Putative endoplasmic reticulum metallopeptidase 1 (erm1), Schizosaccharomyces pombe [O94702]

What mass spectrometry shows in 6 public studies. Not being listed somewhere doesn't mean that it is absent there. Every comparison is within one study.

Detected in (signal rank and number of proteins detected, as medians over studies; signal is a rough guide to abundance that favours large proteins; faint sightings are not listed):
• cultured cells [#820 of 2400 (4 studies, 420 to 1400)]

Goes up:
• phosphate-free medium for 24 h vs before starvation [Schizosaccharomyces pombe whole-cell lysates]: 1.5x
• phosphate starvation for 12 h vs phosphate-replete medium [culture medium of Schizosaccharomyces pombe cells grown in defined synthetic medium for 12 h]: 1.8x (n=3)